Tlk non-specific serine/threonine protein kinase, Drosophila melanogaster

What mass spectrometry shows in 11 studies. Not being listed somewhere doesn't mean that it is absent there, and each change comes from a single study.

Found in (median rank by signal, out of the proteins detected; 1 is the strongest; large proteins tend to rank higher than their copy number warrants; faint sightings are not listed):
S2R+ cells: rank 1300 of 4200 (1 study)
prepupa: rank 3000 of 6900 (1 study)
head: rank 3600 of 5800 (2 studies, 3200 to 4000)

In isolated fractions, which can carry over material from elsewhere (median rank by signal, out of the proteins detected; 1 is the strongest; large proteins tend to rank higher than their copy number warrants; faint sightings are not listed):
embryo, nucleus: rank 450 of 3600 (1 study)
L2-4 cells, final pellet: rank 760 of 3300 (1 study)
Kc167 cells, nucleus: rank 870 of 3600 (1 study)
S2 cells, lipid droplets: rank 1100 of 4100 (1 study)

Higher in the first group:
Drosophila S2R+ cells | Fl(2)d knockdown vs lacZ control knockdown | 1.7-fold (n=4)

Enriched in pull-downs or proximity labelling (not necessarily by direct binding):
nucleic acid affinity pull-downs from lysates of Drosophila melanogaster S2 cells | poly(I:C) vs poly(C) | 2.8-fold (n=4)
anti-GFP pull-downs from Drosophila S2 cells vs anti-GFP pull-downs from Drosophila S2 cells expressing GFP | detour:GFP pull-down vs GFP alone | quantified only in detour:GFP (n=3)
nuclear extracts of Drosophila S2 cells | hangover-GFP anti-GFP IP vs untagged control anti-GFP IP | 2.9-fold (n=3)
nucleic acid affinity pull-downs from lysates of whole Drosophila melanogaster flies | double-stranded ISD vs single-stranded ISD DNA | quantified only in dsISD DNA (n=3)